== Rd3 – Protein RD3, Mus musculus ==

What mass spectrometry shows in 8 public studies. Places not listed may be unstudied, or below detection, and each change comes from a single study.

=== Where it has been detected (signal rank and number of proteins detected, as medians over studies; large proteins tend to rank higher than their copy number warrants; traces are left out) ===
- retina  no. 3700 of 6100 (5 studies, 2200 to 4900)
- liver  no. 4000 of 6500 (2 studies, 3700 to 4200)

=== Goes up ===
- 24 h urine collections from adult LRP2(fl/fl);apoE-Cre mice | proximal tubule megalin deletion vs Cre-negative control, before cardiac arrest and CPR | 9.6× (n=2)